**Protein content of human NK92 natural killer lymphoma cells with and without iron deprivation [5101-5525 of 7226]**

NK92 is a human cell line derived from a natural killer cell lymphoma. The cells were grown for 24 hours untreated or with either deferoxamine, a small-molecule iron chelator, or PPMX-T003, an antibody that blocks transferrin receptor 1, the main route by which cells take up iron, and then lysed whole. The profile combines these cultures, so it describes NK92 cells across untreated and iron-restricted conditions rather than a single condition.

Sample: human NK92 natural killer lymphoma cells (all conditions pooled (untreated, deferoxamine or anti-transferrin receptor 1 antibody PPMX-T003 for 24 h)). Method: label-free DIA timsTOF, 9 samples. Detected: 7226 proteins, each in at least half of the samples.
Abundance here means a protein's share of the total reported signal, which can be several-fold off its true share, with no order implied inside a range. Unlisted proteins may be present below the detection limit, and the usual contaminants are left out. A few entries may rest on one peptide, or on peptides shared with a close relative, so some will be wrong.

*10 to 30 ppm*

| gene | protein |
| --- | --- |
| A0A142CHG9 | Guanine nucleotide-binding protein G(o) subunit alpha |
| A0A5C2FXV8 | IGL c1050_light_IGLV3-1_IGLJ2 |
| A0A8I5KWQ7 | FERM domain-containing protein |
| A8K900 | Mitochondrial GTPase 1 |
| AASDH | Beta-alanine-activating enzyme |
| ABCB1 | ATP-dependent translocase ABCB1 |
| ACAD10 | Acyl-CoA dehydrogenase family member 10 |
| ADAT2 | tRNA-specific adenosine deaminase 2 |
| AFAP1L2 | Actin filament associated protein 1 like 2 |
| AKAP9 | A-kinase anchoring protein 9 |
| ALDH1L1 | Cytosolic 10-formyltetrahydrofolate dehydrogenase |
| ALDH1L2 | Mitochondrial 10-formyltetrahydrofolate dehydrogenase |
| AMMECR1 | Nuclear protein AMMECR1 |
| AMMECR1L | AMMECR1-like protein |
| ANKIB1 | Ankyrin repeat and IBR domain-containing protein 1 |
| ANKRD40 | Ankyrin repeat domain-containing protein 40 |
| AP3M2 | AP-3 complex subunit mu-2 |
| AP5S1 | AP-5 complex subunit sigma-1 |
| APOL3 | Apolipoprotein L3 |
| APOO | MICOS complex subunit MIC26 |
| ARRB2 | Beta-arrestin-2 |
| ASAP1 | Arf-GAP with SH3 domain, ANK repeat and PH domain-containing protein 1 |
| ASB6 | Ankyrin repeat and SOCS box protein 6 |
| ASPM | Abnormal spindle-like microcephaly-associated protein |
| ATP11A | Phospholipid-transporting ATPase IH |
| ATP11B | Phospholipid-transporting ATPase IF |
| ATXN3 | ubiquitinyl hydrolase 1 |
| AZGP1 | Zinc-alpha-2-glycoprotein |
| B2R820 | cDNA, FLJ93700, highly similar to Homo sapiens CD244 natural killer cell receptor 2B4 (CD244), mRNA |
| B2RDT9 | Zinc finger protein 830 |
| B3KNG6 | cDNA FLJ14554 fis, clone NT2RM2001839, highly similar to Calumenin |
| B4DDI0 | cDNA FLJ55951, highly similar to Homo sapiens nexilin (F actin binding protein) (NEXN), mRNA |
| B4DDR3 | cDNA FLJ52148, highly similar to Apoptosis inhibitor 5 |
| B4DJF6 | cDNA FLJ57310, moderately similar to Sorting nexin-6 |
| B4DRS8 | cDNA FLJ54753, highly similar to Homo sapiens guanylate binding protein family, member 6 (GBP6), mRNA |
| B4DW48 | cDNA FLJ50256, highly similar to Trpc4-associated protein |
| B4E1J2 | cDNA FLJ54229 |
| B4E2P4 | cDNA FLJ58474, highly similar to Xaa-Pro aminopeptidase 1 |
| B7Z539 | cDNA FLJ56954, highly similar to Inter-alpha-trypsin inhibitor heavy chain H1 |
| B7Z5W6 | cDNA FLJ52520, highly similar to Eomesodermin homolog |
| BCDIN3D | RNA 5'-monophosphate methyltransferase |
| BCL10 | B-cell lymphoma/leukemia 10 |
| BLOC1S3 | Biogenesis of lysosome-related organelles complex 1 subunit 3 |
| BNIP1 | Vesicle transport protein SEC20 |
| BRAF | non-specific serine/threonine protein kinase |
| BRAP | BRCA1-associated protein |
| BRD1 | Bromodomain-containing protein 1 |
| BRD7 | Bromodomain-containing protein 7 |
| BRF2 | Transcription factor IIIB 50 kDa subunit |
| BRPF3 | Bromodomain and PHD finger-containing protein 3 |
| BTN3A3 | Butyrophilin subfamily 3 member A3 |
| C1orf122 | Uncharacterized protein C1orf122 |
| C1QC | Complement C1q subcomponent subunit C |
| C2CD2L | Phospholipid transfer protein C2CD2L |
| C6orf89 | Bombesin receptor-activated protein C6orf89 |
| CALM1/CALM2/CALM3 | Calmodulin-1 |
| CAMKK2 | Calcium/calmodulin-dependent protein kinase kinase 2 |
| CASP8AP2 | CASP8-associated protein 2 |
| CBLL1 | E3 ubiquitin-protein ligase Hakai |
| CCDC9 | Coiled-coil domain-containing protein 9 |
| CCND2 | G1/S-specific cyclin-D2 |
| CCNE2 | G1/S-specific cyclin-E2 |
| CCNQ | Cyclin-Q |
| CCP110 | Centriolar coiled-coil protein of 110 kDa |
| CDC7 | Cell division cycle 7-related protein kinase |
| CDK13 | Cyclin-dependent kinase 13 |
| CDYL2 | Chromodomain Y-like protein 2 |
| CEBPZOS | Protein CEBPZOS |
| CENPU | Centromere protein U |
| CENPV | Centromere protein V |
| CENPX | Centromere protein X |
| CEP55 | Centrosomal protein of 55 kDa |
| CETN2 | Centrin-2 |
| CFAP298 | Cilia- and flagella-associated protein 298 |
| CHD1 | Chromodomain-helicase-DNA-binding protein 1 |
| CHTF8 | Chromosome transmission fidelity protein 8 homolog |
| CIAO2B | Cytosolic iron-sulfur assembly component 2B |
| CINP | Cyclin-dependent kinase 2-interacting protein |
| CLCN7 | H(+)/Cl(-) exchange transporter 7 |
| CLSTN3 | Calsyntenin-3 |
| CLYBL | Citramalyl-CoA lyase, mitochondrial |
| CMTM6 | CKLF-like MARVEL transmembrane domain-containing protein 6 |
| COA1 | Cytochrome c oxidase assembly factor 1 homolog |
| COG7 | Conserved oligomeric Golgi complex subunit 7 |
| COMMD5 | COMM domain-containing protein 5 |
| COX10 | Protoheme IX farnesyltransferase, mitochondrial |
| COX14 | Cytochrome c oxidase assembly protein COX14 |
| COX17 | Cytochrome c oxidase copper chaperone |
| CSPP1 | Centrosome and spindle pole-associated protein 1 |
| CYP20A1 | Cytochrome P450 20A1 |
| CYTH1 | Cytohesin-1 |
| CYTH2 | Cytohesin-2 |
| CYTIP | Cytohesin-interacting protein |
| DBF4 | Protein DBF4 homolog A |
| DCAF5 | DDB1- and CUL4-associated factor 5 |
| DCLRE1B | 5' exonuclease Apollo |
| DECR2 | Peroxisomal 2,4-dienoyl-CoA reductase [(3E)-enoyl-CoA-producing] |
| DEPDC1B | DEP domain-containing protein 1B |
| DERL2 | Derlin-2 |
| DGKZ | Diacylglycerol kinase zeta |
| DHRS4 | Dehydrogenase/reductase SDR family member 4 |
| DHX33 | ATP-dependent RNA helicase DHX33 |
| DHX35 | Probable ATP-dependent RNA helicase DHX35 |
| DIAPH3 | Protein diaphanous homolog 3 |
| DIS3L | DIS3-like exonuclease 1 |
| DKFZp313J1712 | Uncharacterized protein DKFZp313J1712 |
| DKFZp686H16220 | Uncharacterized protein DKFZp686H16220 |
| DKFZp686P168 | Cohesin subunit SA |
| DNAJB4 | DnaJ homolog subfamily B member 4 |
| DNAJC30 | DnaJ homolog subfamily C member 30, mitochondrial |
| DOT1L | Histone-lysine N-methyltransferase, H3 lysine-79 specific |
| DROSHA | Ribonuclease 3 |
| DSTN | Destrin |
| E2F4 | Transcription factor E2F4 |
| E2F6 | Transcription factor E2F6 |
| EOLA1/EOLA2 | Protein EOLA1 |
| EP400 | E1A-binding protein p400 |
| ERCC1 | DNA excision repair protein ERCC-1 |
| ETV3 | ETS translocation variant 3 |
| EXOG | Nuclease EXOG, mitochondrial |
| FAM107B | Protein FAM107B |
| FAM111A | Serine protease FAM111A |
| FAM118B | Protein FAM118B |
| FAM193A | Family with sequence similarity 193 member A |
| FBXO11 | F-box only protein 11 |
| FBXO28 | F-box only protein 28 |
| FBXO38 | F-box only protein 38 |
| FEM1C | Protein fem-1 homolog C |
| FLCN | Folliculin |
| FLYWCH2 | FLYWCH family member 2 |
| FOXP4 | Forkhead box protein P4 |
| FSD1L | FSD1-like protein |
| FYCO1 | FYVE and coiled-coil domain-containing protein 1 |
| GABPB1 | GA-binding protein subunit beta-1 |
| GANC | Neutral alpha-glucosidase C |
| GCC1 | GRIP and coiled-coil domain-containing protein 1 |
| GDAP2 | Ganglioside-induced differentiation-associated protein 2 |
| GEM | GTP-binding protein GEM |
| GIT1 | ARF GTPase-activating protein GIT1 |
| GLTP | Glycolipid transfer protein |
| GMEB1 | Glucocorticoid modulatory element-binding protein 1 |
| GMEB2 | Glucocorticoid modulatory element-binding protein 2 |
| GNLY | Granulysin |
| GOLIM4 | Golgi integral membrane protein 4 |
| GOLM2 | Protein GOLM2 |
| GON4L | GON-4-like protein |
| GPR141 | Probable G-protein coupled receptor 141 |
| GTPBP2 | GTP-binding protein 2 |
| GTPBP3 | 5-taurinomethyluridine-[tRNA] synthase subunit GTPB3, mitochondrial |
| H3C1 | Histone H3.1 |
| HASPIN | Serine/threonine-protein kinase haspin |
| HAUS1 | HAUS augmin-like complex subunit 1 |
| HAUS4 | HAUS augmin-like complex subunit 4 |
| HDGFL3 | Hepatoma-derived growth factor-related protein 3 |
| HERC2 | E3 ubiquitin-protein ligase HERC2 |
| HERC4 | Probable E3 ubiquitin-protein ligase HERC4 |
| HMGCL | Hydroxymethylglutaryl-CoA lyase, mitochondrial |
| HMGCR | 3-hydroxy-3-methylglutaryl-coenzyme A reductase |
| HMGXB3 | HMG domain-containing protein 3 |
| HPSE | Heparanase |
| HSDL1 | Inactive hydroxysteroid dehydrogenase-like protein 1 |
| IBA57 | Iron-sulfur cluster assembly factor IBA57, mitochondrial |
| ID2 | DNA-binding protein inhibitor ID-2 |
| IFT20 | Intraflagellar transport protein 20 homolog |
| IL2RG | Cytokine receptor common subunit gamma |
| INPP5K | Inositol polyphosphate 5-phosphatase K |
| INTS12 | Integrator complex subunit 12 |
| INTS8 | Integrator complex subunit 8 |
| IRF9 | Interferon regulatory factor 9 |
| KAT2B | Histone acetyltransferase KAT2B |
| KCTD17 | BTB/POZ domain-containing protein KCTD17 |
| KCTD21 | BTB/POZ domain-containing protein KCTD21 |
| KIFAP3 | Kinesin-associated protein 3 |
| KIN | DNA/RNA-binding protein KIN17 |
| KLHL18 | Kelch-like protein 18 |
| KLHL26 | Kelch-like protein 26 |
| KLHL42 | Kelch-like protein 42 |
| KLHL6 | Kelch-like protein 6 |
| KMT2C | Histone-lysine N-methyltransferase 2C |
| KRAS | small monomeric GTPase |
| LAT | Linker for activation of T-cells family member 1 |
| LAT2 | Linker for activation of T-cells family member 2 |
| LAX1 | Lymphocyte transmembrane adapter 1 |
| LIN28B | Protein lin-28 homolog B |
| LIPE | Hormone-sensitive lipase |
| LLPH | Protein LLP homolog |
| LNPK | Endoplasmic reticulum junction formation protein lunapark |
| LOC122539214 | Uncharacterized protein |
| LPGAT1 | Acyl-CoA:lysophosphatidylglycerol acyltransferase 1 |
| LPIN2 | Phosphatidate phosphatase LPIN2 |
| LRG1 | Leucine-rich alpha-2-glycoprotein |
| LRIG1 | Leucine-rich repeats and immunoglobulin-like domains protein 1 |
| LSM6 | U6 snRNA-associated Sm-like protein LSm6 |
| LY9 | Lymphocyte antigen 9 |
| MAN2B2 | Epididymis-specific alpha-mannosidase |
| MAP2K7 | Dual specificity mitogen-activated protein kinase kinase 7 |
| MARF1 | Meiosis regulator and mRNA stability factor 1 |
| MAST3 | Microtubule-associated serine/threonine-protein kinase 3 |
| MASTL | Serine/threonine-protein kinase greatwall |
| MAX | Protein max |
| MCL1 | Induced myeloid leukemia cell differentiation protein Mcl-1 |
| MCOLN1 | Mucolipin-1 |
| MEAF6 | Chromatin modification-related protein MEAF6 |
| METTL16 | RNA N(6)-adenosine-methyltransferase METTL16 |
| METTL26 | Methyltransferase-like 26 |
| MFGE8 | Lactadherin |
| MFSD5 | Molybdate-anion transporter |
| MIB1 | E3 ubiquitin-protein ligase MIB1 |
| MICALL1 | MICAL-like protein 1 |
| MLLT6 | Protein AF-17 |
| MMAA | Methylmalonic aciduria type A protein, mitochondrial |
| MMADHC | Cobalamin trafficking protein CblD |
| MPP1 | 55 kDa erythrocyte membrane protein |
| MR1 | Major histocompatibility complex class I-related protein 1 |
| MRPL24 | Large ribosomal subunit protein uL24m |
| MRPL51 | Large ribosomal subunit protein mL51 |
| MRPS11 | Small ribosomal subunit protein uS11m |
| MRPS24 | Small ribosomal subunit protein uS3m |
| MRTFB | Myocardin-related transcription factor B |
| MSANTD4 | Myb/SANT-like DNA-binding domain-containing protein 4 |
| MT-ND1 | NADH-ubiquinone oxidoreductase chain 1 |
| MUS81 | Structure-specific endonuclease subunit MUS81 |
| MYORG | Myogenesis-regulating glycosidase |
| NAA30 | N-alpha-acetyltransferase 30 |
| NAA35 | N-alpha-acetyltransferase 35, NatC auxiliary subunit |
| NAT1 | Arylamine N-acetyltransferase 1 |
| NBEAL1 | Neurobeachin-like protein 1 |
| NCOR2 | Nuclear receptor corepressor 2 |
| NDUFB8 | NADH dehydrogenase [ubiquinone] 1 beta subcomplex subunit 8, mitochondrial |
| NDUFS4 | NADH dehydrogenase [ubiquinone] iron-sulfur protein 4, mitochondrial |
| NEK1 | Serine/threonine-protein kinase Nek1 |
| NME7 | Nucleoside diphosphate kinase homolog 7 |
| NPC2 | NPC intracellular cholesterol transporter 2 |
| NQO2 | Ribosyldihydronicotinamide dehydrogenase [quinone] |
| NR2C2 | Nuclear receptor subfamily 2 group C member 2 |
| NTHL1 | Endonuclease III-like protein 1 |
| NUDT4B | Diphosphoinositol polyphosphate phosphohydrolase NUDT4B |
| NUF2 | Kinetochore protein Nuf2 |
| ODF2 | Outer dense fiber protein 2 |
| OSBPL7 | Oxysterol-binding protein-related protein 7 |
| OTUD7B | OTU domain-containing protein 7B |
| PAG1 | Phosphoprotein associated with glycosphingolipid-enriched microdomains 1 |
| PALM2AKAP2 | PALM2-AKAP2 fusion protein |
| PALS2 | Protein PALS2 |
| PARVB | Beta-parvin |
| PCGF6 | Polycomb group RING finger protein 6 |
| PDCD2L | Programmed cell death protein 2-like |
| PDSS2 | All trans-polyprenyl-diphosphate synthase PDSS2 |
| PGPEP1 | Pyroglutamyl-peptidase 1 |
| PHC2 | Polyhomeotic-like protein 2 |
| PHF14 | PHD finger protein 14 |
| PIEZO1 | Piezo-type mechanosensitive ion channel component 1 |
| PIK3AP1 | Phosphoinositide 3-kinase adapter protein 1 |
| PIK3R3 | Phosphatidylinositol 3-kinase regulatory subunit gamma |
| PIM2 | non-specific serine/threonine protein kinase |
| PIP4K2B | Phosphatidylinositol 5-phosphate 4-kinase type-2 beta |
| PISD | Phosphatidylserine decarboxylase proenzyme, mitochondrial |
| PKN2 | Serine/threonine-protein kinase N2 |
| PKP4 | Uncharacterized protein PKP4 |
| PLGRKT | Plasminogen receptor (KT) |
| PLOD3 | Multifunctional procollagen lysine hydroxylase and glycosyltransferase LH3 |
| PLP2 | Proteolipid protein 2 |
| POLE3 | DNA polymerase epsilon subunit 3 |
| POLR2D | DNA-directed RNA polymerase II subunit RPB4 |
| POLR2J/POLR2J3 | DNA-directed RNA polymerase II subunit RPB11-a |
| POLR3D | DNA-directed RNA polymerase III subunit RPC4 |
| POLR3G | DNA-directed RNA polymerase III subunit RPC7 |
| POLR3K | DNA-directed RNA polymerase III subunit RPC10 |
| POMK | Protein O-mannose kinase |
| PON1 | Serum paraoxonase/arylesterase 1 |
| PON2 | Serum paraoxonase/arylesterase 2 |
| PPM1F | Protein phosphatase 1F |
| PPP1R14B | Protein phosphatase 1 regulatory subunit 14B |
| PPP1R9A | Neurabin-1 |
| PROS1 | Vitamin K-dependent protein S |
| PROSER3 | Proline and serine-rich protein 3 |
| PSEN1 | Presenilin-1 |
| PUDP | Pseudouridine-5'-phosphatase |
| Q53HU0 | T-complex protein 1 subunit theta |
| Q7Z637 | protein-tyrosine-phosphatase |
| Q9NW63 | V-type proton ATPase subunit D |
| QSER1 | Glutamine and serine rich 1 |
| R3HCC1 | R3H and coiled-coil domain-containing protein 1 |
| R3HDM1 | R3H domain-containing protein 1 |
| RAB4B | Ras-related protein Rab-4B |
| RABGEF1 | Rab5 GDP/GTP exchange factor |
| RAF1 | RAF proto-oncogene serine/threonine-protein kinase |
| RAMAC/RAMACL | RNA guanine-N7 methyltransferase activating subunit |
| RASSF1 | Ras association domain-containing protein 1 |
| RB1CC1 | RB1-inducible coiled-coil protein 1 |
| RBM4B | RNA-binding protein 4B |
| RC3H1 | Roquin-1 |
| RCAN3 | Calcipressin-3 |
| RCBTB2 | RCC1 and BTB domain-containing protein 2 |
| REL | Proto-oncogene c-Rel |
| RFX5 | DNA-binding protein RFX5 |
| RFX7 | DNA-binding protein RFX7 |
| RFXANK | DNA-binding protein RFXANK |
| RIGI | Antiviral innate immune response receptor RIG-I |
| RLF | Zinc finger protein Rlf |
| RMND1 | Required for meiotic nuclear division protein 1 homolog |
| RMND5A | E3 ubiquitin-protein transferase RMND5A |
| RRAGC | Ras-related GTP-binding protein C |
| RSAD1 | Radical S-adenosyl methionine domain-containing protein 1, mitochondrial |
| RSRC1 | Serine/Arginine-related protein 53 |
| SAP130 | Histone deacetylase complex subunit SAP130 |
| SAP30BP | SAP30-binding protein |
| SCAPER | S phase cyclin A-associated protein in the endoplasmic reticulum |
| SCARB2 | Lysosome membrane protein 2 |
| SELENOI | Ethanolaminephosphotransferase 1 |
| SETD2 | Histone-lysine N-methyltransferase SETD2 |
| SHARPIN | Sharpin |
| SHOC2 | Leucine-rich repeat protein SHOC-2 |
| SIDT1 | SID1 transmembrane family member 1 |
| SIK2 | Serine/threonine-protein kinase SIK2 |
| SIN3B | Paired amphipathic helix protein Sin3b |
| SINHCAF | SIN3-HDAC complex-associated factor |
| SIRT7 | NAD-dependent protein deacetylase sirtuin-7 |
| SLAIN1 | SLAIN motif family member 1 |
| SLC1A3 | Excitatory amino acid transporter 1 |
| SLC20A1 | Sodium-dependent phosphate transporter 1 |
| SLC25A26 | Mitochondrial S-adenosylmethionine carrier protein |
| SLC25A28 | Mitoferrin-2 |
| SLC30A5 | Proton-coupled zinc antiporter SLC30A5 |
| SLC5A3 | Sodium/myo-inositol cotransporter |
| SLC6A6 | Sodium- and chloride-dependent taurine transporter |
| SNF8 | Vacuolar-sorting protein SNF8 |
| SNRNP25 | U11/U12 small nuclear ribonucleoprotein 25 kDa protein |
| SNX2 | Sorting nexin-2 |
| SNX8 | Sorting nexin-8 |
| SOD1 | Superoxide dismutase [Cu-Zn] |
| SPAST | Spastin |
| SQLE | Squalene monooxygenase |
| SRFBP1 | Serum response factor-binding protein 1 |
| SSH2 | Protein phosphatase Slingshot homolog 2 |
| ST3GAL1 | CMP-N-acetylneuraminate-beta-galactosamide-alpha-2,3-sialyltransferase 1 |
| STAT6 | Signal transducer and activator of transcription 6 |
| STAU2 | Double-stranded RNA-binding protein Staufen homolog 2 |
| STK17A | Serine/threonine-protein kinase 17A |
| STX17 | STX17 protein |
| SYNE2 | Nesprin-2 |
| SYTL3 | Synaptotagmin-like protein 3 |
| TADA2A | Transcriptional adapter 2-alpha |
| TADA2B | Transcriptional adapter 2-beta |
| TADA3 | Transcriptional adapter 3 |
| TAF1 | Transcription initiation factor TFIID subunit 1 |
| TAF1C | TATA box-binding protein-associated factor RNA polymerase I subunit C |
| TANGO6 | Transport and Golgi organization protein 6 homolog |
| TARBP1 | tRNA (guanosine(18)-2'-O)-methyltransferase TARBP1 |
| TATDN1 | Deoxyribonuclease TATDN1 |
| TBC1D14 | TBC1 domain family member 14 |
| TBC1D23 | TBC1 domain family member 23 |
| TBC1D31 | TBC1 domain family member 31 |
| TBC1D7 | TBC1 domain family member 7 |
| TBC1D9B | TBC1 domain family member 9B |
| TBCK | TBC domain-containing protein kinase-like protein |
| TBL1X | F-box-like/WD repeat-containing protein TBL1X |
| TCHP | Trichoplein keratin filament-binding protein |
| TCP11L1 | T-complex protein 11-like protein 1 |
| TDRD7 | Tudor domain-containing protein 7 |
| TFE3 | Transcription factor E3 |
| TGS1 | Trimethylguanosine synthase |
| TINF2 | TERF1-interacting nuclear factor 2 |
| TJAP1 | Tight junction-associated protein 1 |
| TMEM127 | Transmembrane protein 127 |
| TMEM131L | Transmembrane protein 131-like |
| TMEM165 | Putative divalent cation/proton antiporter TMEM165 |
| TMEM173 | STING isoform 1 |
| TNFRSF8 | Tumor necrosis factor receptor superfamily member 8 |
| TNIP2 | TNFAIP3-interacting protein 2 |
| TNK2 | Activated CDC42 kinase 1 |
| TOP3A | DNA topoisomerase 3-alpha |
| TOX4 | TOX high mobility group box family member 4 |
| TRAF6 | TNF receptor-associated factor 6 |
| TRAPPC12 | Trafficking protein particle complex subunit 12 |
| TRAPPC2/TRAPPC2B | Trafficking protein particle complex subunit 2 |
| TRAPPC6A | Trafficking protein particle complex subunit 6A |
| TRIP4 | Activating signal cointegrator 1 |
| TRIT1 | tRNA dimethylallyltransferase |
| TTC7A | Tetratricopeptide repeat protein 7A |
| TUBGCP6 | Gamma-tubulin complex component 6 |
| TUT4 | Terminal uridylyltransferase 4 |
| TUT7 | Terminal uridylyltransferase 7 |
| TYMP | Thymidine phosphorylase |
| UBAP1 | Ubiquitin-associated protein 1 |
| UBE2B | Ubiquitin-conjugating enzyme E2 B |
| UBE2H | Ubiquitin-conjugating enzyme E2 H |
| UBIAD1 | UbiA prenyltransferase domain-containing protein 1 |
| UGCG | Ceramide glucosyltransferase |
| ULK3 | Serine/threonine-protein kinase ULK3 |
| UNG | Uracil-DNA glycosylase |
| USP13 | Ubiquitin carboxyl-terminal hydrolase 13 |
| USP20 | Ubiquitin carboxyl-terminal hydrolase 20 |
| USP3 | Ubiquitin carboxyl-terminal hydrolase 3 |
| USP34 | Ubiquitin carboxyl-terminal hydrolase 34 |
| UVRAG | UV radiation resistance-associated gene protein |
| WASHC3 | WASH complex subunit 3 |
| WDR24 | GATOR2 complex protein WDR24 |
| WDR45B | WD repeat domain phosphoinositide-interacting protein 3 |
| WDR7 | WD repeat-containing protein 7 |
| WWC3 | Protein WWC3 |
| YAE1 | Protein YAE1 homolog |
| YIPF5 | Protein YIPF5 |
| ZBTB33 | Transcriptional regulator Kaiso |
| ZBTB43 | Zinc finger and BTB domain containing 43 |
| ZC3H8 | Zinc finger CCCH domain-containing protein 8 |
| ZCCHC17 | Zinc finger CCHC domain-containing protein 17 |
| ZCRB1 | Zinc finger CCHC-type and RNA-binding motif-containing protein 1 |
| ZFAND6 | AN1-type zinc finger protein 6 |
| ZFYVE16 | Zinc finger FYVE domain-containing protein 16 |
| ZFYVE28 | Lateral signaling target protein 2 homolog |
| ZGPAT | Zinc finger CCCH-type with G patch domain-containing protein |
| ZHX1 | Zinc fingers and homeoboxes protein 1 |
| ZKSCAN1 | Zinc finger protein with KRAB and SCAN domains 1 |
| ZKSCAN8 | Zinc finger protein with KRAB and SCAN domains 8 |
| ZMYM4 | Zinc finger MYM-type protein 4 |
| ZNF101 | Zinc finger protein 101 |
| ZNF143 | Zinc finger protein 143 |
| ZNF146 | Zinc finger protein OZF |
| ZNF280C | Zinc finger protein 280C |
| ZNF346 | Zinc finger protein 346 |
| ZNF574 | Zinc finger protein 574 |
| ZNF579 | Zinc finger protein 579 |
| ZNF773 | Zinc finger protein 773 |
| ZNHIT2 | Zinc finger HIT domain-containing protein 2 |